== Danio rerio rbm47 – RNA-binding protein 47 [A0A8M1NHK4] ==

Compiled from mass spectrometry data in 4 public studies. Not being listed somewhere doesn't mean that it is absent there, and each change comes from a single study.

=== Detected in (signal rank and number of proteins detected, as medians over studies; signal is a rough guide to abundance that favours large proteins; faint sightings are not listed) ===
- gut	no. 340 of 480 (1 study)
- gastrointestinal tract	no. 1000 of 1700 (1 study)
- embryo	no. 2800 of 7700 (1 study)
- larval trunk	no. 4100 of 6800 (1 study)